**OCLN, Occludin, Canis lupus**

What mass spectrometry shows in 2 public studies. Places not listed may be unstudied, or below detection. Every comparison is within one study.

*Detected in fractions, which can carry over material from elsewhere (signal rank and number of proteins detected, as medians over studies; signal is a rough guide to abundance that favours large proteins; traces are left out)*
• distal colon, mucus	no. 120 of 3600 (1 study)

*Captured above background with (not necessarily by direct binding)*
• claudin 10b pull-down vs GFP alone — anti-GFP pull-downs from MDCK-C7 cells expressing tagged human claudins or GFP — 4.3× (n=4)
• claudin 5 pull-down vs GFP alone — anti-GFP pull-downs from MDCK-C7 cells expressing tagged human claudins or GFP — 4.8× (n=4)